Title: PRKG1 (cGMP-dependent protein kinase 1) in Homo sapiens

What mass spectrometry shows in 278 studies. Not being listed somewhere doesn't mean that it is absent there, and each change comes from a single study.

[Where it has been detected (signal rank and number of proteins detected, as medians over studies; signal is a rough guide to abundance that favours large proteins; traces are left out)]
- pancreatic tumor stroma [no. 200 of 1900 (1 study)]
- infrarenal aorta [no. 290 of 2300 (1 study)]
- thoracic aorta [no. 530 of 6800 (1 study)]
- carotid atherosclerotic plaque [no. 370 of 3000 (2 studies, 210 to 520)]
- femoral artery [no. 480 of 3600 (1 study)]
- nasal mucosa [no. 550 of 4000 (1 study)]
- blood platelets [no. 500 of 2600 (4 studies, 260 to 700)]
- pancreatic tumor epithelium [no. 560 of 3200 (1 study)]
- platelets [no. 580 of 3100 (7 studies, 450 to 820)]
- mesangial cells [no. 880 of 6800 (1 study)]
- synovial membrane [no. 940 of 7000 (1 study)]
- carotid artery [no. 540 of 2200 (1 study)]
- fibroblastic foci [no. 680 of 2700 (1 study)]
- left atrium [no. 970 of 5300 (1 study)]
- pancreatic tumor [no. 1200 of 7600 (3 studies, 360 to 1700)]
- MRC-5 cells (Homo sapiens with Simian adenovirus Y25 with Severe acute respiratory syndrome coronavirus 2) [no. 1100 of 5900 (1 study)]
- midbrain organoids [no. 1100 of 6300 (1 study)]
- foreskin fibroblasts [no. 1100 of 5100 (2 studies, 1000 to 1100)]
- mitral valve [no. 910 of 3000 (1 study)]
- stem cell-derived cardiomyocyte aggregates [no. 1100 of 4000 (1 study)]
- right atrium [no. 1300 of 5200 (2 studies, 930 to 1600)]
- heart left ventricle [no. 1500 of 6800 (2 studies, 1200 to 1700)]
- thrombus [no. 640 of 1200 (1 study)]
- valve interstitial cells [no. 1600 of 7600 (1 study)]
- MRC-5 cells [no. 1300 of 4700 (2 studies, 1100 to 1500)]
- mural thrombus [no. 800 of 1700 (1 study)]
- fibroblasts (Homo sapiens with Murine respirovirus) [no. 1700 of 7300 (1 study)]
- MEL202 R625G-DEG cells [no. 1800 of 7900 (1 study)]
- occipital artery [no. 1300 of 4200 (1 study)]
- soleus muscle [no. 1400 of 4700 (2 studies, 700 to 2200)]
- coronary artery smooth muscle cells [no. 1300 of 3600 (2 studies, 1200 to 1300)]
- appendix [no. 940 of 2000 (1 study)]
- SGBS preadipocytes [no. 1100 of 2600 (1 study)]
- right ventricle myocardium [no. 1100 of 2600 (1 study)]
- Purkinje cells [no. 1300 of 3400 (1 study)]
- colon submucosa/wall [no. 1200 of 3000 (1 study)]
- left atrial appendage [no. 1000 of 2200 (1 study)]
- skeletal muscle [no. 1200 of 2800 (10 studies, middle half 1100 to 1300)]
- 2102Ep cells [no. 1300 of 3200 (1 study)]
- induced neurons [no. 1900 of 6700 (4 studies, 1500 to 3000)]
- iPSC-derived neurons [no. 2100 of 8100 (3 studies, 930 to 5300)]
- temporal artery [no. 1500 of 4200 (1 study)]
- left ventricle [no. 1700 of 5000 (5 studies, 1300 to 2600)]
- pancreatic stroma [no. 1800 of 5300 (1 study)]
- type 1 skeletal muscle fibers [no. 1100 of 1900 (1 study)]
- lentoid bodies [no. 2300 of 8700 (1 study)]
- pancreatic neuroendocrine neoplasm [no. 2100 of 7000 (1 study)]
- lung [no. 1500 of 3400 (7 studies, 670 to 4000)]
- kidney tubulointerstitium [no. 2100 of 6800 (1 study)]
- 92-1 cells [no. 1400 of 2900 (1 study)]
- fibroblasts [no. 2000 of 5700 (4 studies, 1600 to 2400)]
- visceral adipose tissue [no. 1300 of 2500 (1 study)]
- osteosarcoma cells [no. 2200 of 7100 (1 study)]
- osteoblasts [no. 2200 of 7100 (1 study)]
- MO3.13 cells [no. 1300 of 2400 (2 studies, 1100 to 1500)]
- skeletal muscle fibers [no. 1300 of 2300 (4 studies, 1200 to 1700)]
- HFFF-TERT fibroblasts [no. 2200 of 6900 (2 studies, 1800 to 2600)]
- type 2 skeletal muscle fibers [no. 1200 of 1900 (1 study)]
- cultured adipocytes [no. 2100 of 6000 (1 study)]
- HFFF-TERT fibroblasts (Homo sapiens with Human betaherpesvirus 5) [no. 2300 of 7000 (2 studies, 1900 to 2600)]
- myocardium [no. 2100 of 6000 (1 study)]
- dermal fibroblasts [no. 2100 of 5800 (7 studies, 1200 to 3100)]
- left ventricle myocardium [no. 1400 of 2700 (2 studies, 1300 to 1600)]
- HFFF-TERT fibroblasts (Homo sapiens with human cytomegalovirus) [no. 2100 of 5800 (1 study)]
- urinary bladder [no. 1900 of 4600 (1 study)]
- testis [no. 2100 of 5700 (1 study)]
- fibroblasts (Homo sapiens with human cytomegalovirus) [no. 2300 of 6600 (1 study)]
- mesenchymal stem cells [no. 1600 of 3300 (3 studies, 1200 to 1800)]
- HFFF-TERT fibroblasts (Homo sapiens with Vaccinia virus) [no. 2400 of 6900 (2 studies, 2000 to 2900)]
- colon [no. 2000 of 4800 (2 studies, 1800 to 2200)]
- peripheral blood mononuclear cells [no. 2300 of 6300 (3 studies, 590 to 3100)]
- cardiac fibroblasts [no. 1800 of 3900 (1 study)]
- pancreas [no. 2300 of 6300 (2 studies, 2000 to 2700)]
- heart [no. 2000 of 4300 (2 studies, 1700 to 2200)]
- paraganglioma [no. 1800 of 3500 (1 study)]
- meninges [no. 1500 of 2400 (1 study)]
- iPSC-derived endothelial cells [no. 2500 of 6700 (1 study)]
- Tig120 fibroblasts [no. 1800 of 3500 (1 study)]
- articular chondrocytes [no. 2600 of 7200 (1 study)]
- white matter [no. 2600 of 6900 (1 study)]
- exocrine pancreas parenchyma [no. 1500 of 2500 (1 study)]
- breast tumor [no. 2600 of 6700 (1 study)]
- olfactory mucosa [no. 1800 of 3300 (1 study)]
- right atrial appendage [no. 2000 of 3900 (1 study)]
- esophagus [no. 2200 of 4600 (2 studies, 460 to 3900)]
- cancer-associated fibroblasts [no. 2600 of 6700 (2 studies, 1000 to 4200)]
- placental villi (Homo sapiens with Zika virus) [no. 1800 of 3200 (1 study)]
- gingival fibroblasts (Homo sapiens with Human alphaherpesvirus 1) [no. 2300 of 5200 (1 study)]
- HFFF2 cells [no. 2700 of 6700 (1 study)]
- placenta [no. 1700 of 2500 (1 study)]
- SH-SY5Y cells [no. 3100 of 8900 (4 studies, 1000 to 5200)]
- meibomian gland carcinoma cells [no. 2100 of 3800 (1 study)]
- skin [no. 2200 of 4200 (2 studies, 1300 to 3100)]
- breast [no. 2900 of 7300 (1 study)]
- adrenal gland [no. 2800 of 6900 (2 studies, 2100 to 3600)]
- placental villi [no. 1900 of 3200 (1 study)]
- iPSC-derived cardioids [no. 2400 of 4600 (1 study)]
- cytotrophoblast progenitor cells [no. 1900 of 2900 (1 study)]
- prefrontal cortex [no. 3300 of 8500 (1 study)]
- embryonic stem cells [no. 2800 of 6200 (2 studies, 1200 to 4400)]
- kidney cortex [no. 2800 of 6200 (1 study)]
- hepatic stellate cells [no. 2900 of 6400 (1 study)]
- myoblasts [no. 2100 of 3400 (1 study)]
- cancer cell lines [no. 3000 of 7300 (1 study)]
- dental pulp stem cells [no. 2400 of 4400 (1 study)]
- interventricular septum [no. 2700 of 5400 (1 study)]
- colorectal tumor [no. 3600 of 10000 (1 study)]
- aortic valve [no. 2300 of 3800 (1 study)]
- skin fibroblasts [no. 2300 of 4100 (8 studies, middle half 1800 to 2500)]
- muscle-tendon tissue [no. 2000 of 3000 (1 study)]
- colon mucosa [no. 2700 of 4900 (1 study)]
- liver spheroids [no. 2900 of 5900 (1 study)]
- metastatic pancreatic ductal adenocarcinoma tumor [no. 3200 of 7000 (1 study)]
- U-87 MG cells [no. 3300 of 7400 (3 studies, 1100 to 4400)]
- UPMD2 cells [no. 2200 of 3200 (1 study)]
- kidney [no. 2800 of 5400 (2 studies, 2600 to 3100)]
- TIG-3 cells [no. 3200 of 6700 (1 study)]
- olfactory bulb [no. 2200 of 3300 (1 study)]
- kidney organoids [no. 2300 of 3500 (1 study)]
- myoblasts (Homo sapiens with Zika virus) [no. 2200 of 3300 (1 study)]
- fibroblasts (Homo sapiens with Human betaherpesvirus 5) [no. 3300 of 6900 (1 study)]
- BT-549 cells [no. 3500 of 7500 (1 study)]
- HFF-1 cells [no. 3400 of 7200 (2 studies, 3100 to 3700)]
- giant cell tumor of bone cells [no. 3400 of 7000 (1 study)]
- A2780 cells [no. 3500 of 7300 (3 studies, 3200 to 4800)]
- iPSC-derived retinal pigment epithelium [no. 3500 of 7600 (1 study)]
- lung tumor [no. 3300 of 6600 (3 studies, 2700 to 3500)]
- RD cells [no. 3700 of 7700 (2 studies, 3500 to 3900)]
- T-REx-293 cells [no. 3500 of 7100 (2 studies, 3200 to 3800)]
- pancreatic islets [no. 2900 of 4700 (1 study)]
- liver [no. 2900 of 4800 (6 studies, 2000 to 3000)]
- cortical organoids [no. 3000 of 4800 (1 study)]
- BJ-5ta cells [no. 3400 of 6400 (1 study)]
- iPSC-derived midbrain progenitor cells [no. 3600 of 6700 (1 study)]
- A549 cells (Homo sapiens with Influenza B virus) [no. 3200 of 5300 (1 study)]
- kidney tubular epithelial cells [no. 4200 of 9200 (1 study)]
- Flp-In 293 cells [no. 3900 of 7700 (1 study)]
- kidney tubules [no. 3100 of 5000 (1 study)]
- iPSC-derived cardiomyocytes [no. 3600 of 6500 (1 study)]
- HEK293 Flp-In cells [no. 4100 of 8400 (1 study)]
- IMR-90 cells [no. 3800 of 7500 (1 study)]
- bone marrow mesenchymal stem cells [no. 3700 of 7100 (1 study)]
- pleura [no. 3300 of 5500 (1 study)]
- HFFF2 cells (Homo sapiens with Human betaherpesvirus 5) [no. 3700 of 6800 (1 study)]
- HFF-1 cells (Homo sapiens with Human betaherpesvirus 5) [no. 3200 of 5100 (1 study)]
- liver metastasis [no. 3800 of 7000 (1 study)]
- perirhinal cortex [no. 3200 of 4900 (1 study)]
- cardiac organoids [no. 3700 of 6600 (1 study)]
- synovial fibroblasts [no. 3600 of 6000 (1 study)]
- exocrine pancreas [no. 3900 of 6700 (1 study)]
- placenta barrier model [no. 4000 of 7000 (1 study)]
- bile duct [no. 3200 of 4600 (1 study)]
- iPSC-derived astrocytes (Homo sapiens with JC polyomavirus) [no. 4200 of 7600 (1 study)]
- ovarian tumor [no. 4200 of 7300 (3 studies, 3300 to 5800)]
- HEK293T cells [no. 4400 of 8000 (6 studies, 3200 to 6500)]
- embryoid bodies [no. 4200 of 7200 (1 study)]
- 1BR3-hTERT cells [no. 4300 of 7400 (1 study)]
- HEK293 cells [no. 4300 of 7300 (13 studies, middle half 4200 to 4700)]
- brain [no. 4100 of 6300 (1 study)]
- bone marrow mesenchymal stromal cells [no. 4000 of 5800 (1 study)]
- retinal pigment epithelium [no. 4500 of 7100 (1 study)]
- tumor [no. 4300 of 6200 (1 study)]
- melanoma [no. 4700 of 7300 (1 study)]
- colon goblet cells [no. 4600 of 6800 (1 study)]
- U2OS cells [no. 5500 of 8700 (1 study)]
- head and neck squamous cell carcinoma tumor [no. 5800 of 9200 (1 study)]
- 1321N1 cells [no. 6800 of 11000 (1 study)]
- HT-1080 cells [no. 6200 of 8900 (1 study)]

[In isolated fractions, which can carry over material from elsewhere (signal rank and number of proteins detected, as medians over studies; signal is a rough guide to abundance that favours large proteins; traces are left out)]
- HEK293F cells, sucrose cushion pellet [no. 250 of 2000 (1 study)]
- aorta, anion exchange late peak [no. 220 of 1200 (1 study)]
- aorta, whole extract [no. 290 of 1200 (1 study)]
- aorta, heparin cation exchange peak [no. 380 of 1900 (1 study)]
- aorta, anion exchange early peak [no. 310 of 1200 (1 study)]
- angular gyrus, sarkosyl-insoluble fraction [no. 680 of 4000 (1 study)]
- fibroblasts, cytosol [no. 1300 of 6100 (1 study)]
- fibroblasts, cytosol (Homo sapiens with Murine respirovirus) [no. 1300 of 5900 (1 study)]
- engineered vascular tissue, ECM-enriched extract (guanidine) [no. 1800 of 7800 (1 study)]
- engineered vascular tissue, soluble extract [no. 2200 of 8100 (1 study)]

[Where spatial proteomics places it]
- cytosol [Flp-In 293 cells, HEK293 cells, SGBS adipocytes, SGBS preadipocytes]

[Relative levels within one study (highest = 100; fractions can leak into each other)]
- foreskin fibroblasts 100, embryoid bodies 16, induced pluripotent stem cells 10
- foreskin fibroblasts 100, embryoid bodies 43, embryonic stem cells 25
- foreskin fibroblasts 100, embryoid bodies 27, embryonic stem cells 22
- Kasumi-10 cells 100, RCH-ACV cells 14, COG-LL-356h cells 12, MOLT-14 cells 11, down to SUP-B15 cells 5

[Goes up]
- 6 Gy irradiation (48 h) vs untreated, in PBRM1 knockout cells, in human 1BR3-hTERT immortalized fibroblasts: 1.5-fold (n=2)
- osteogenic induction for 14 days vs growth medium (day 0), mock control cells, in human ASC/TERT1 adipose-derived mesenchymal stem cells carrying an empty vector: 5.2-fold (n=3)
- osteogenic induction for 14 days vs growth medium (day 0), control shRNA cells, in human ASC/TERT1 adipose-derived mesenchymal stem cells carrying a control shRNA vector: 3.2-fold (n=3)
- c9+FTLD-TDP vs healthy control, in brain tissue from human donors: 1.6-fold (n=10)
- embryoid bodies vs iPSCs, in embryoid bodies differentiated from human hi12 iPSCs vs human hi12 induced pluripotent stem cells: 1.6-fold (n=3)
- embryoid body differentiation vs undifferentiated stem cells, in embryoid bodies differentiated from human H9 embryonic stem cells vs human H9 embryonic stem cells: 1.7-fold (n=3)
- chronic heat stress 39 °C for 1 day vs 37 °C, wild type, in human HEK293T cells: 1.9-fold (n=3)
- chronic heat stress 39 °C for 1 day vs 37 °C, Hsp90β knockout, in human HEK293T cells: 1.7-fold (n=3)
- chronic heat stress 39 °C for 4 days vs 37 °C, Hsp90β knockout, in human HEK293T cells: 1.7-fold (n=3)
- MG132 vs DMSO in complete medium, in human HEK293T cells: 1.8-fold (n=4)
- elesclomol with CuCl2 vs vehicle (DMSO), in human HT-1080 fibrosarcoma cells: 1.4-fold (n=3)
- replicative senescent vs proliferative, in NP-40-insoluble fraction of human IMR90 lung fibroblasts: 1.6-fold (n=4)
- replicative senescent vs proliferative, both ATP-supplemented, in NP-40-insoluble fraction of human IMR90 lung fibroblasts: 1.6-fold (n=4)
- replicative senescent vs proliferative, in NP-40-soluble fraction of human IMR90 lung fibroblasts: 1.6-fold (n=4)
- replicative senescent vs proliferative, both ATP-supplemented, in NP-40-soluble fraction of human IMR90 lung fibroblasts: 1.5-fold (n=4)
- Inflachromene (5 days) vs untreated, in proliferative early-passage human IMR90 lung fibroblasts: 1.5-fold (n=3)
- serum starvation (0.01% FBS, 1 day) vs complete medium, in proliferative early-passage human IMR90 lung fibroblasts: 2.2-fold (n=3)
- replicative senescence vs proliferative cells, in human IMR90 lung fibroblasts: 1.6-fold (n=4)
- replicative senescence vs proliferative, in human IMR90 lung fibroblasts: 1.6-fold (n=4)
- replicative senescence vs proliferative, both treated with 8 uM Bortezomib for 4 h, in human IMR90 lung fibroblasts: 1.5-fold (n=4)
- Ngn2-induced neurons (18 days) vs hiPSCs, in human hiPSC-derived Ngn2-induced neurons vs human hiPSCs: 130-fold (n=2)
- day 1 vs day 0 of neuronal differentiation, in H9 human embryonic stem cells differentiating into induced neurons by NGN2 induction: 1.3-fold (n=2)
- day 2 vs day 0 of neuronal differentiation, in H9 human embryonic stem cells differentiating into induced neurons by NGN2 induction: 2.1-fold (n=2)
- day 4 vs day 0 of neuronal differentiation, in H9 human embryonic stem cells differentiating into induced neurons by NGN2 induction: 3.2-fold (n=2)
- day 6 vs day 0 of neuronal differentiation, in H9 human embryonic stem cells differentiating into induced neurons by NGN2 induction: 6.9-fold (n=2); this study has 3 more such comparisons
- day 60 vs day 5 of maturation, wild type, in human iPSC-derived cardiomyocytes: 20-fold (n=3)
- day 60 vs day 5 of maturation, cTnC D65A mutant, in human iPSC-derived cardiomyocytes: 82-fold (n=3)
- iPSC-derived endothelial cells (day 21) vs undifferentiated iPSCs, in human iPSC-derived endothelial cells vs human induced pluripotent stem cells: 6.8-fold (n=3)
- passage 0 vs day 17 of differentiation, in human induced pluripotent stem cells differentiated into keratinocytes in culture: 1.9-fold (n=5)
- day 3 of neuronal differentiation vs undifferentiated iPSCs, in human KOLF2.1J iPSCs differentiated into neurons in culture: 12-fold (n=5)
- day 7 of neuronal differentiation vs undifferentiated iPSCs, in human KOLF2.1J iPSCs differentiated into neurons in culture: 110-fold (n=5)
- day 10 of neuronal differentiation vs undifferentiated iPSCs, in human KOLF2.1J iPSCs differentiated into neurons in culture: 180-fold (n=5)
- day 14 of neuronal differentiation vs undifferentiated iPSCs, in human KOLF2.1J iPSCs differentiated into neurons in culture: 220-fold (n=5); this study has 2 more such comparisons
- day 5 vs day 0 of doxycycline-induced NGN3 differentiation, in human NGN3-inducible iPSC-derived neurons (NGN3m line) differentiated in culture: quantified only in Day 5 (n=3)
- day 5 vs day 3 of doxycycline-induced NGN3 differentiation, in human NGN3-inducible iPSC-derived neurons (NGN3m line) differentiated in culture: quantified only in Day 5 (n=3)
- imatinib-resistant ImR vs parental K562, both drug-free, in human K562 chronic myeloid leukemia cells and their imatinib-resistant derivative ImR: 1.5-fold (n=4)
- day 15 of differentiation vs day 0, wild type, in human LUHMES cells differentiated towards neurons in culture: quantified only in WT day 15 (n=3)
- day 10 vs day 1 of differentiation, without IGF1, in primary human myotubes differentiated in culture from skeletal muscle myoblasts in serum-free medium: 7.5-fold (n=4)
- day 10 vs day 1 of differentiation, with IGF1, in primary human myotubes differentiated in culture from skeletal muscle myoblasts in serum-free medium: 11-fold (n=4)
- ALKAL2 with lorlatinib vs ALKAL2 alone, 24 h, in human NB1 neuroblastoma cells: 1.3-fold (n=2)
- doxycycline-induced CDS2 knockout vs DMSO vehicle, in human OMM2.5 uveal melanoma cells expressing Cas9 with a doxycycline-inducible CDS2 sgRNA: 1.3-fold (n=3)
- day 3 vs day 0 of neuronal induction, 2D culture, in human ReNcell neural stem cells differentiated into neurons: 2.1-fold (n=2)
- day 8 vs day 0 of neuronal induction, 2D culture, in human ReNcell neural stem cells differentiated into neurons: 3.4-fold (n=2)
- day 18 vs day 0 of neuronal induction, 2D culture, in human ReNcell neural stem cells differentiated into neurons: 3.3-fold (n=2)
- day 3 vs day 0 of neuronal induction, 3D culture, in human ReNcell neural stem cells differentiated into neurons: 1.9-fold (n=2); this study has 2 more such comparisons
- 10 µM TBBPA vs DMSO (8 days), in in vitro differentiated human SGBS adipocytes: 2.4-fold (n=4)
- FT671 vs DMSO, undifferentiated, in human SH-SY5Y neuroblastoma cells: 3.7-fold (n=3)
- differentiation for 10 days vs undifferentiated, wild type, in human SH-SY5Y neuroblastoma cells: 1.7-fold (n=3)
- 2 days after wounding vs 1 day after wounding, in full-thickness skin biopsies from leg wounds of healthy older adults: 1.4-fold (n=14)
- MPP8 knockout vs non-targeting control, in human SK-N-BE2 neuroblastoma cells expressing Cas9: quantified only in MPP8 knockout (n=3)
- semantic dementia vs non-demented controls, in laser-microdissected grey matter of temporal cortex from human post-mortem brain: 1.8-fold (n=22)
- early-onset Alzheimer's disease vs age-matched cognitively unimpaired younger controls, in post-mortem middle temporal lobe grey matter from human donors: 2.3-fold (n=11)
- late-onset Alzheimer's disease vs age-matched cognitively unimpaired older controls, in post-mortem middle temporal lobe grey matter from human donors: 1.6-fold (n=31)

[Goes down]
- 22Rv1 prostate cancer cells vs benign RWPE-1 cells, both in MEM, in human 22Rv1 prostate cancer cells vs human RWPE-1 benign prostate epithelial cells: 4.2-fold (n=3)
- adrenocortical tumour vs normal adrenal tissue, in adrenal gland tissue from children: 2-fold (n=32)
- colorectal cancer tumor vs adjacent normal tissue, in colon tissue from colorectal cancer patients: 1.6-fold (n=45)
- rosiglitazone vs solvent control, in adipocytes differentiated in culture from stromal vascular fraction cells of human subcutaneous adipose tissue: 2.3-fold (n=7)
- Barrett's esophagus vs normal esophagus, in esophageal biopsies from humans: 16-fold (n=5)
- HCMV infection (72 h) vs mock, in wild-type cells, in human HFF-1 foreskin fibroblasts: 2.5-fold (n=4)
- HCMV infection (72 h) vs mock, in ZAP knockout cells, in human HFF-1 foreskin fibroblasts: 1.6-fold (n=4)
- DMAG-17 (3 days) vs untreated, in proliferative early-passage human IMR90 lung fibroblasts: 1.5-fold (n=3)
- FAM134A/B/C, TEX264 and CCPG1 quintuple knockout vs wild type, in day-12 induced neurons derived from human H9 embryonic stem cells: 1.4-fold (n=3)
- ATG12 knockout vs wild type, in day-12 induced neurons derived from human H9 embryonic stem cells: 1.6-fold (n=3)
- iPSC 201B7 vs parental dermal fibroblasts, in human induced pluripotent stem cells 201B7 vs human dermal fibroblasts HDF1388 in culture: quantified only in Fibroblasts (n=3)
- aneurysm tissue without thrombus vs control aorta, in infrarenal abdominal aorta tissue from human adults: 10-fold (n=5)
- LNCaP prostate cancer cells vs benign RWPE-1 cells, both in MEM, in human LNCaP prostate cancer cells vs human RWPE-1 benign prostate epithelial cells: 2.4-fold (n=3)
- lung tumor vs normal tumor-adjacent tissue, in lung tissue of non-small cell lung cancer patients: 2-fold (n=25)
- large cell carcinoma vs adenocarcinoma, in early-stage non-small cell lung cancer tumours: 1.6-fold (n=22)
- large cell neuroendocrine carcinoma vs adenocarcinoma, in early-stage non-small cell lung cancer tumours: 1.4-fold (n=10)
- PC3 prostate cancer cells vs benign RWPE-1 cells, both in MEM, in human PC3 prostate cancer cells vs human RWPE-1 benign prostate epithelial cells: 3.8-fold (n=3)
- 48 h after enzymatic dissociation vs undissociated monolayer, in human induced pluripotent stem cell-derived retinal pigment epithelium monolayers: 1.3-fold (n=3)
- KSFM vs MEM culture medium in RWPE-1 cells, in human RWPE-1 benign prostate epithelial cells: 2.5-fold (n=3)
- rosiglitazone vs DMSO (8 days), in in vitro differentiated human SGBS adipocytes: 1.6-fold (n=3)
- reconditioning with whole blood vs decellularized, in tissue-engineered human veins: 1.3-fold (n=15)

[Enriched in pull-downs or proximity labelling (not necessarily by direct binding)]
- PIH1D1 BioID vs EGFP BioID, with FBS, in streptavidin pull-downs of BioID-labelled proteins from human Flp-In T-REx 293 cells: quantified only in PIH1D1 FBS (n=3)
- 3D spheres enriched for cancer stem cells vs adherent 2D culture, in primary high-grade serous ovarian cancer cells derived from patient ascites and cultured ex vivo: 2-fold (n=10)

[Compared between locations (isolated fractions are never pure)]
- primary adipocytes vs stromal vascular fraction, in Homo sapiens: 3.5-fold higher (n=7)
- density fraction 4 (endo-lysosomal-enriched EVs) vs fraction 1 (plasma membrane-enriched EVs), in extracellular vesicles isolated by density gradient from postmortem brain tissue of individuals with Alzheimer's disease: 2.2-fold lower (n=8)
- density fraction 8 vs fraction 1, in extracellular vesicles isolated by density gradient from postmortem brain tissue of individuals with Alzheimer's disease: 5.7-fold lower (n=5)
- isolated cerebral vessels vs bulk cortical tissue, in cortical brain tissue of healthy adult humans: 4.3-fold higher (n=4)
- fibroblasts vs iPSCs, in Homo sapiens: 10-fold higher (n=3)
- foreskin fibroblasts vs H9 embryonic stem cells, in Homo sapiens: 4-fold higher (n=3)
- foreskin fibroblasts vs HS980 embryonic stem cells, in Homo sapiens: 3.8-fold higher (n=3)
- nuclear vs cytoplasmic fraction, mock-infected, in Homo sapiens foreskin fibroblasts: 12-fold lower (n=3)
- hepatic stellate cells vs hepatocytes, in Homo sapiens: quantified only in Stellate cells (n=3)
- neurites vs somata, wild-type ZNF804A, in Homo sapiens iPSC-derived cortical neurons: 2.1-fold higher (n=5)
- left atrium vs left ventricle, in human heart tissue biopsies from patients undergoing mitral valve surgery: 2.9-fold higher (n=3)
- blood vessels vs alveoli, in laser-microdissected formalin-fixed paraffin-embedded lung sections from people with idiopathic pulmonary fibrosis: 3.5-fold higher (n=3)
- stroma vs tumor epithelium, in Homo sapiens: 4.2-fold higher (n=15)

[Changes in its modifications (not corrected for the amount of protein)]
- S273 phosphorylation (Q13976): 10% serum (10 min) vs untreated, in human cardiac myocytes (HCM) in culture: 2.1-fold lower (n=4)
- S273 phosphorylation (Q13976): 1 day vs 0 min of differentiation, in human pluripotent stem cells differentiating into cerebral organoids: 1.9-fold higher (n=4)
- S273 phosphorylation (Q13976): 8 days vs 0 min of differentiation, in human pluripotent stem cells differentiating into cerebral organoids: 1.7-fold higher (n=4)
- T517 phosphorylation (Q13976): 2 µM rosiglitazone vs solvent control, in differentiated human SGBS adipocytes at day 12: 2.6-fold lower (n=4)
- T517 phosphorylation (Q13976): differentiated adipocytes (solvent) vs preadipocytes, in differentiated human SGBS adipocytes at day 12 vs human SGBS preadipocytes: 2.4-fold higher (n=4)
- Y71 phosphorylation (Q13976): 10% serum (10 min) vs untreated, in human cardiac myocytes (HCM) in culture: 20-fold higher (n=4)